# Mus musculus Pcp4l1, Purkinje cell protein 4-like protein 1

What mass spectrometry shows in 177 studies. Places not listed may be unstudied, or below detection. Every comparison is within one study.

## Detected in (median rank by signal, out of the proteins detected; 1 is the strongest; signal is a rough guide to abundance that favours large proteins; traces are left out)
- large intestine	no. 670 of 7300 (1 study)
- brain endothelial cells	no. 660 of 4300 (5 studies, 110 to 1300)
- mast cells	no. 940 of 6600 (1 study)
- nucleus accumbens	no. 500 of 1700 (2 studies, 480 to 510)
- glomeruli	no. 1200 of 9700 (1 study)
- forebrain	no. 880 of 4700 (2 studies)
- striatum	no. 880 of 4700 (7 studies, 430 to 3900)
- corpus callosum	no. 1100 of 4500 (1 study)
- spinal cord	no. 940 of 3400 (4 studies, 320 to 1700)
- circle of Willis	no. 1000 of 4000 (1 study)
- stomach	no. 1400 of 7700 (3 studies, 920 to 3500)
- cerebellum	no. 1300 of 6500 (4 studies, 670 to 2800)
- prostate	no. 960 of 3100 (2 studies, 770 to 1200)
- aorta	no. 1100 of 3600 (3 studies, 600 to 1900)
- olfactory bulb	no. 1100 of 3200 (2 studies, 450 to 1700)
- heart left ventricle	no. 1200 of 3500 (2 studies, 1100 to 1300)
- dorsal root ganglion	no. 1800 of 7900 (3 studies, 1700 to 2400)
- intestine	no. 1900 of 7600 (3 studies, 1400 to 4000)
- heart	no. 1400 of 4300 (20 studies, middle half 860 to 1700)
- colon	no. 1500 of 4800 (7 studies, 1200 to 3500)
- retina	no. 1400 of 3800 (8 studies, middle half 1000 to 1500)
- cerebral cortex	no. 1800 of 6600 (9 studies, middle half 1500 to 2100)
- hippocampus	no. 1600 of 4900 (14 studies, middle half 1100 to 3000)
- soleus muscle	no. 1400 of 3500 (6 studies, 340 to 2900)
- brain	no. 1900 of 6000 (26 studies, middle half 1200 to 3000)
- left atrium	no. 1900 of 5500 (1 study)
- cecum	no. 1600 of 4200 (1 study)
- motor cortex	no. 1200 of 2100 (1 study)
- ventral tegmental area	no. 1500 of 3200 (1 study)
- small intestine	no. 1800 of 5200 (1 study)
- right ventricle	no. 1600 of 3600 (2 studies, 1100 to 2000)
- muscle-tendon junction	no. 1500 of 3400 (1 study)
- sciatic nerve	no. 2000 of 5500 (4 studies, 620 to 2800)
- microglia	no. 2500 of 8300 (2 studies, 850 to 4200)
- hypothalamus	no. 1800 of 4400 (4 studies, 960 to 2900)
- cortex	no. 1800 of 4200 (3 studies, 660 to 2200)
- gastrocnemius muscle	no. 1900 of 4700 (2 studies, 1700 to 2200)
- right atrium	no. 2100 of 5500 (1 study)
- astrocytes	no. 2300 of 6200 (1 study)
- cardiomyocytes	no. 2200 of 5800 (2 studies, 1400 to 3000)
- bone marrow-derived macrophages	no. 2400 of 6300 (5 studies, 1400 to 4500)
- Hoxb8-FL cells	no. 1600 of 2600 (1 study)
- skeletal muscle	no. 2100 of 3700 (6 studies, 500 to 3000)
- ovary	no. 3000 of 7900 (1 study)
- thalamus	no. 3200 of 8800 (1 study)
- visceral adipose tissue	no. 2800 of 6400 (2 studies, 390 to 5100)
- left ventricle	no. 2500 of 5100 (2 studies, 2400 to 2600)
- muscle	no. 2200 of 3500 (1 study)
- lung	no. 3100 of 7000 (7 studies, 330 to 5600)
- peripheral nerve	no. 2000 of 2900 (1 study)
- prefrontal cortex	no. 2700 of 5100 (3 studies, 2400 to 2900)
- thoracic aorta	no. 2500 of 4400 (2 studies, 350 to 4700)
- neural retina	no. 2800 of 5300 (1 study)
- submandibular gland	no. 2500 of 3900 (1 study)
- tendon	no. 2500 of 3600 (1 study)
- liver	no. 3400 of 6500 (7 studies, 2400 to 4800)
- sublingual gland	no. 2600 of 3900 (1 study)
- spleen	no. 4000 of 7200 (2 studies, 3800 to 4100)
- gonadal adipose tissue	no. 3900 of 6400 (1 study)
- subcutaneous white adipose tissue	no. 4200 of 7100 (2 studies, 3200 to 5200)
- brown adipose tissue	no. 4300 of 7000 (2 studies, 3100 to 5500)
- embryo head	no. 4700 of 7400 (1 study)
- subcutaneous adipose tissue	no. 5100 of 8700 (1 study)

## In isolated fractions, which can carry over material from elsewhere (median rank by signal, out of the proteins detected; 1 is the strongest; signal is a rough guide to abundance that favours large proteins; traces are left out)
- brain microvessels, microvascular fragments	no. 1800 of 9100 (1 study)
- inferior colliculus, synaptosome-enriched P2 fraction	no. 1300 of 4700 (1 study)

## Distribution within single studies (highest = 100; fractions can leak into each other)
- skeletal muscle 100, muscle-tendon junction 48, tendon 18
- brain 100, kidney 11, liver 9
- heart 100, brain 84, large intestine 70, stomach 51, down to gonadal adipose tissue 6
- dorsal root ganglion 100, dorsal spinal cord 99, sciatic nerve 81

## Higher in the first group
- brain of C57BL/6J mice; 4 weeks vs 1 week of age: 3.8x (n=9)
- cultured primary mouse mast cells; IgE and IL-33 vs untreated: 1.8x (n=4)
- oocytes isolated from mouse ovaries; postnatal day 5 vs day 2: 6.9x (n=6)
- oocytes isolated from mouse ovaries; postnatal day 15 vs day 10: 5.1x (n=6)
- right ventricle of adult mice; chronic hypoxia vs standard chow diet (normoxia): 4.8x (n=4)
- spleen of C57BL/6J mice; 4 weeks vs 1 week of age: 3x (n=10)

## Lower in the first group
- aorta arch of adult male Ldlr-/- mice; high-fat diet vs normal chow diet: 2.4x (n=5)
- heart tissue of mice; heterozygous Chchd10 mutant knock-in vs wild type: 1.3x (n=4)
- leukemia stem cell-enriched GFP+Kit+ bone marrow cells from mice transplanted with LSK cells transduced with an oncogene; AML1-ETO-driven vs MLL-AF9-driven leukemia: 2x (n=4)
- livers of adult female mice after 24 h fasting; hepatocyte Tsc1 knockout with RagA GTP vs wild type: 1.6x (n=4)
- lung of adult C57BL/6J mice; bleomycin (21 days) vs PBS, in wild type: 1.5x (n=3)
- quiescent primary lung fibroblasts from mice, grown to confluence in culture; 32 °C vs 37 °C, both in 350 mOsm/l medium: 1.7x (n=2)
- cultured primary mouse mast cells; IL-4 vs untreated: 8.9x (n=4)
- cultured primary mouse mast cells; IgE and IL-4 vs untreated: 4.8x (n=4)
- cultured primary mouse mast cells; IL-4 and IL-33 vs untreated: 4.1x (n=4)
- cultured primary mouse mast cells; IgE, IL-4 and IL-33 vs untreated: 2.8x (n=4)
- primary hepatocytes isolated from liver of adult male C57BL/6NTac mice and 2D-cultured vs liver of adult male C57BL/6NTac mice; 24 h 2D culture of primary hepatocytes vs whole liver: quantified only in Liver (n=8)
- sciatic nerve of 4-week-old male mice; spared nerve injury vs sham surgery, 14 days after: 1.9x (n=6)
- sciatic nerve tissue of adult mice; low-pain neuromas vs uninjured intact nerves: 1.4x (n=6)
- sciatic nerve tissue of adult mice; high-pain neuromas vs uninjured intact nerves: 1.5x (n=6)
- striatum of mice; R6/2 vs non-carrier, both with astrocyte-targeted ZFP: quantified only in Astrocyte ZFP wild-type striatum (n=3)

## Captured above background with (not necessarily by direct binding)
- streptavidin pull-downs from brainstem of adult mice; TH-Cre;Rosa26-TurboID biotinylated-protein pull-down vs wild-type without TurboID: 3.2x (n=3)
- streptavidin pull-downs from L3-L5 dorsal root ganglia of adult mice fed biotin water; Advillin-Cre TurboID vs Cre-negative control, both given biotin water: 8.4x (n=8)

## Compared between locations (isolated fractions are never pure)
- Mus musculus; isolated brain endothelial cells vs full brain tissue: 6.1x higher (n=4)
- Mus musculus; hippocampus vs cerebral cortex: 1.8x lower (n=16)
- Mus musculus; kidney vs brain: 9.4x lower (n=2)
- Mus musculus; liver vs brain: 11x lower (n=2)
- soleus muscle of mice, dissected into parts; tendon vs central muscle: 5.6x lower (n=4)

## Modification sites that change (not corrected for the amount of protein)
- S26 phosphorylation (Q6W8Q3): cultured hippocampal neurons from mouse embryos (DIV21); high KCl (56 mM, 5 min) vs low KCl (5.6 mM, 5 min): 2x higher (n=4)